## PKN3 (Serine/threonine-protein kinase N3) in Homo sapiens

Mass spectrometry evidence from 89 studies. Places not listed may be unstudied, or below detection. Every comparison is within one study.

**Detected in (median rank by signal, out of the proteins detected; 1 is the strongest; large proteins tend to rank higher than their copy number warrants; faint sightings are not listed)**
- NALM-6 cells	no. 3000 of 8100 (1 study)
- D283 Med cells	no. 3900 of 9600 (1 study)
- MIA PaCa-2 cells	no. 4000 of 8600 (1 study)
- RKO cells	no. 3500 of 6500 (6 studies, 2400 to 3800)
- cultured cancer cells	no. 4100 of 8300 (1 study)
- K562 cells	no. 4000 of 7700 (6 studies, 1300 to 4200)
- H460 cells	no. 3800 of 6500 (1 study)
- brain endothelial cells	no. 4400 of 8500 (1 study)
- KYSE-270 cells	no. 4300 of 8300 (1 study)
- HCT116 cells	no. 4200 of 7700 (4 studies, 3500 to 5600)
- LM3 cells	no. 3500 of 5300 (1 study)
- T-REx-293 cells	no. 4500 of 8900 (1 study)
- HEK293 cells	no. 4400 of 8200 (10 studies, middle half 3400 to 4800)
- U937 cells	no. 4000 of 6400 (1 study)
- Flp-In T-REx 293 cells	no. 4700 of 8300 (1 study)
- HEK293T cells	no. 4700 of 8300 (6 studies, 2600 to 6300)
- HAP1 cells	no. 4600 of 7900 (4 studies, 3900 to 5600)
- induced pluripotent stem cells	no. 4600 of 7800 (3 studies, 4500 to 5500)
- aortic endothelial cells	no. 4800 of 8600 (1 study)
- U1 cells (Homo sapiens with Human immunodeficiency virus 1)	no. 4200 of 6400 (1 study)
- LM2 cells	no. 4500 of 7100 (1 study)
- induced neurons	no. 4600 of 7600 (1 study)
- lung endothelial cells	no. 4900 of 8500 (1 study)
- kidney endothelial cells	no. 5200 of 8500 (1 study)
- SaOS-2 cells	no. 4700 of 7000 (1 study)
- SU.86.86 cells	no. 5000 of 7900 (1 study)
- HUVEC	no. 5200 of 8500 (1 study)
- Huh7 cells	no. 5300 of 8600 (2 studies, 4200 to 6400)
- HMC3 cells	no. 5200 of 8100 (2 studies, 5200 to 5300)
- iPSC-derived cardiomyocytes	no. 6200 of 11000 (1 study)
- HEK293 Flp-In cells	no. 5400 of 8400 (1 study)
- MDA-MB-231 cells	no. 5800 of 9500 (2 studies, 5200 to 6400)
- cardiac endothelial cells	no. 5600 of 8400 (1 study)
- liver endothelial cells	no. 5800 of 8400 (1 study)
- MDA-MB-468 cells	no. 6600 of 11000 (1 study)

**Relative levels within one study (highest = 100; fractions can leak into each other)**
- HCC1187 cells 100, HCC70 cells 89, HCC1954 cells 85, BT-549 cells 78, down to HCC1569 cells 32
- BT-20 cells 100, CAL-51 cells 93, SUM149PT cells 53, HCC38 cells 50, down to MDA-MB-157 cells 28
- BT-549 cells 100, MDA-MB-231 cells 84, HCC1937 cells 78, MDA-MB-468 cells 67, down to HCC1599 cells 50
- RKO cells 100, induced pluripotent stem cells 39, HT-29 cells 28
- NALM-6 cells 100, NALM-16 cells 58, HAL-01 cells 58, TMD5 cells 56, down to MN-60 cells 9
- KYSE-270 cells 100, SU.86.86 cells 52, TT cells 21, COR-L24 cells 20
- HCT116 cells 100, HEK293T cells 70, U2OS cells 30, RPE1 cells 30
- MOLM-16 cells 100, K562 cells 82, NOMO-1 cells 40
- fractions of HEK293T cells: microsomes 100, whole 80, SEC61b-positive ER membrane vesicles 58

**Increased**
- human KOLF2.1J iPSCs differentiated into neurons in culture; day 10 of neuronal differentiation vs undifferentiated iPSCs: 2.4-fold (n=5)
- human KOLF2.1J iPSCs differentiated into neurons in culture; day 14 of neuronal differentiation vs undifferentiated iPSCs: 1.6-fold (n=5)
- human Ff-I01 iPSCs differentiated into hepatocyte-like cells in 2D culture; day 7 of differentiation vs day 0 iPSCs: 1.8-fold (n=3)
- human MCF7 breast cancer cells; long-term estrogen-deprived (LTED) cells in their own estrogen-free medium vs parental cells in normal medium: 2.2-fold (n=3)
- human MCF7 breast cancer cells; tamoxifen-resistant (TAMR) cells with 4-hydroxytamoxifen vs parental cells in normal medium: 1.8-fold (n=3)
- human MCF7 breast cancer cells; long-term estrogen deprivation vs parental regular medium: 6-fold (n=3)
- undifferentiated human THP-1 monocytic cells; 20 nm ammonium gold nanoparticles (15 µg/mL, 24 h) vs untreated: 2.7-fold (n=3)
- human TOV-112D ovarian cancer cells treated with transfection reagent; tRNALeu(TAA) transfection vs no tRNA, both with 100 nM camptothecin: 1.9-fold (n=3)
- human U1 promonocytic cells latently infected with HIV-1; prostratin vs untreated: 1.4-fold (n=3)

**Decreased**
- cultured human cells; covalent PIN1 inhibitor CL41 vs DMSO: 1.6-fold (n=2)
- cultured human cells; covalent PIN1 inhibitor CL71 vs DMSO: 1.4-fold (n=2)
- cultured human cells; FBL knockdown vs scrambled control, 96 h: 1.3-fold (n=3)
- human DLD-1 colorectal cancer cells; WEHI-092 (10 µM, 6 h) vs DMSO: 1.5-fold (n=5)
- human DLD-1 colorectal adenocarcinoma cells; WEHI-092 (6 h) vs DMSO: 1.5-fold (n=5)
- patient-derived GNS166 glioma stem cells cultured as adherent neural stem cell cultures; 5 µM FRB44 vs untreated: 2.1-fold (n=4)
- patient-derived GNS166 glioma stem cells cultured as adherent neural stem cell cultures; 5 µM FRB56 vs untreated: 1.7-fold (n=4)
- human HCT-116 colon cancer cells; CB039 (24 h) vs DMSO: 3.7-fold (n=4)
- human HCT-116 colon cancer cells; CB093 (24 h) vs DMSO: 2.7-fold (n=4)
- human HEK293 wild-type cells; hypoxia (1% O2, 1 week) vs normoxia (21% O2): 1.7-fold (n=3)
- human HepG2 hepatoma cells; acetaminophen plus interleukin-6 vs interleukin-6 alone: 2.5-fold (n=3)
- human HepG2 hepatoma cells; diclofenac plus interleukin-6 vs interleukin-6 alone: 1.7-fold (n=3)
- human HepG2 hepatoma cells; acetaminophen vs DMSO vehicle: 2.4-fold (n=3)
- human HMC3 microglial cells; narciclasine (24 h) vs DMSO: 3.8-fold (n=3)
- human HMC3 microglial cells; Torin2 (24 h) vs DMSO: 2.4-fold (n=3)
- human HT29 colorectal cancer cells; PHD2 and GSTP1 double knockout vs control: 2.3-fold (n=3)
- proliferative early-passage human IMR90 lung fibroblasts; DMAG-17 (3 days) vs untreated: quantified only in untreated (n=3)
- proliferative early-passage human IMR90 lung fibroblasts; serum starvation (0.01% FBS, 1 day) vs complete medium: quantified only in untreated (n=3)
- human IMR90 lung fibroblasts; replicative senescent vs proliferative cells: 1.6-fold (n=4)
- human IMR90 lung fibroblasts; replicative senescence vs proliferative: 1.9-fold (n=4)
- induced hepatocytes differentiated from human iPSCs in culture vs human induced pluripotent stem cells; induced hepatocytes vs iPSCs, both control: 2.8-fold (n=5)
- H9 human embryonic stem cells differentiating into induced neurons by NGN2 induction; day 4 vs day 0 of neuronal differentiation: 1.7-fold (n=2)
- H9 human embryonic stem cells differentiating into induced neurons by NGN2 induction; day 6 vs day 0 of neuronal differentiation: 1.6-fold (n=2)
- H9 human embryonic stem cells differentiating into induced neurons by NGN2 induction; day 8 vs day 0 of neuronal differentiation: 3.5-fold (n=2)
- H9 human embryonic stem cells differentiating into induced neurons by NGN2 induction; day 10 vs day 0 of neuronal differentiation: 4.5-fold (n=2)
- H9 human embryonic stem cells differentiating into induced neurons by NGN2 induction; day 12 vs day 0 of neuronal differentiation: 4.2-fold (n=2)
- human K562 leukemia cells; CDS2 knockout vs control sgRNA: 1.8-fold (n=4)
- human LUHMES cells differentiated towards neurons in culture; day 15 of differentiation vs day 0, wild type: quantified only in WT day 0 (n=3)
- human MCF7 breast cancer cells; STARD7 shRNA knockdown vs control shRNA: quantified only in control (n=3)
- human MD55A3 melanoma cells; IFNγ (250 U/ml, 48 h) vs untreated: quantified only in Untreated (n=2)
- human MDA-MB-231 breast cancer cells; WEHI-092 (10 µM, 24 h) vs DMSO: 2.3-fold (n=5)
- human MDA-MB-231 breast cancer cells; WEHI-092 (24 h) vs DMSO: 2.3-fold (n=5)
- human NCI-H1944 lung adenocarcinoma cells; IFN-γ (48 h) vs no IFN-γ, both with PTP4A1 siRNA: 1.4-fold (n=3)
- tissue-engineered human veins; reconditioning with whole blood vs decellularized: 1.5-fold (n=15)

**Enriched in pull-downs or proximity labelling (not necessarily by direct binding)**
- PhastID proximity-labeling streptavidin pull-downs from human A549 cells; wild-type KRAS PhastID pull-down vs no-bait control: quantified only in KRAS WT bait (n=3)
- PhastID proximity-labeling streptavidin pull-downs from human A549 cells; KRAS G12C PhastID pull-down vs no-bait control: quantified only in KRAS G12C bait (n=3)
- streptavidin pull-downs from human cells expressing miniTurbo-OPTN-GFP; biotin labeling vs no biotin, both after bafilomycin A1 pretreatment: 4.2-fold (n=4)
- GFP-Trap pull-downs from nuclear-enriched extracts of human HEK293 Flp-In T-REx cells; eGFP-FAN1 pull-down vs parental cells without GFP-FAN1: quantified only in eGFP-FAN1 bait (n=4)
- streptavidin pull-downs of biotinylated proteins from human HEK293 DPP9 knockout Flp-In T-REx cells; HA-miniTurboID-DPP9 pull-down vs DPP9 knockout cells without bait: quantified only in mTB-DPP9 bait (n=3)
- streptavidin pull-downs of biotinylated proteins from human HEK293 DPP9 knockout Flp-In T-REx cells; HA-miniTurboID-DPP9 S730A pull-down vs cells without bait, both with thapsigargin: 6.1-fold (n=2)
- streptavidin pull-downs of biotinylated proteins from human HEK293T cells expressing miniTurbo fusions; MAFG miniTurbo pull-down (DMSO) vs NLS-miniTurbo control: 12-fold (n=2)
- streptavidin pull-downs with biotinylated monobodies from human K562 cell lysate; AS25 monobody pull-down vs HA4 Y87A control monobody pull-down: 2.7-fold (n=3)
- anti-HA pull-downs from human SH-SY5Y cells stably expressing HA-FLAG-tagged proteins; HA-FLAG-CCNF pull-down vs HA-FLAG-TBC1D7 pull-down: quantified only in CCNF bait (n=3)

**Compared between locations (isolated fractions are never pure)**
- Homo sapiens A549 cells; late vs early endosomes, infected without amphotericin B: 1.8-fold lower (n=3)
- human neural stem cells; nucleus vs cytosol: 1.8-fold higher (n=4)
- Homo sapiens; RKO cells vs iPSCs: 2.5-fold higher (n=3)

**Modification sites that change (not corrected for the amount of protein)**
- S544 phosphorylation (Q6P5Z2): human DLD-1 cells; 10% serum (10 min) vs untreated: 2.9-fold lower (n=4)
- S544 phosphorylation (Q6P5Z2): human MIA PaCa-2 cells; 10% serum (10 min) vs untreated: 3.1-fold lower (n=4)
- S544 phosphorylation (Q6P5Z2): human pancreatic ductal adenocarcinoma cells; copanlisib plus subasumstat (24 h) vs vehicle control (24 h): 1.5-fold lower (n=3)
- S548 phosphorylation (Q6P5Z2): human HaCaT cells; 10% serum (10 min) vs untreated: 1.7-fold higher (n=4)
- T492 phosphorylation (Q6P5Z2): human pluripotent stem cells differentiating into cerebral organoids; 4 days vs 0 min of differentiation: 1.6-fold lower (n=4)
- T492 phosphorylation (Q6P5Z2): human pluripotent stem cells differentiating into cerebral organoids; 8 days vs 0 min of differentiation: 1.7-fold lower (n=4)
- T508 phosphorylation (Q6P5Z2): human OVCAR-8 ovarian cancer cells; brigatinib (2.5 µM, 24 h) vs untreated: 1.4-fold higher (n=3)
- T718 phosphorylation (Q6P5Z2): human DLD-1 cells; 10% serum (10 min) vs untreated: 2.1-fold lower (n=4)
- T718 phosphorylation (Q6P5Z2): human HaCaT cells; 10% serum (10 min) vs untreated: 14-fold lower (n=4)
- T860 phosphorylation (Q6P5Z2): human BT-474 cells; 10% serum (10 min) vs untreated: 2.2-fold higher (n=4)
- T860 phosphorylation (Q6P5Z2): human RPE-1 retinal pigment epithelial cells; DYRK1A(WT)-SFB overexpression vs parental: quantified only in parental (n=4)
- T860 phosphorylation (Q6P5Z2): human RPE-1 retinal pigment epithelial cells; kinase-dead DYRK1A(K188R)-SFB vs wild-type DYRK1A-SFB overexpression: quantified only in DYRK1A K188R overexpression (n=4)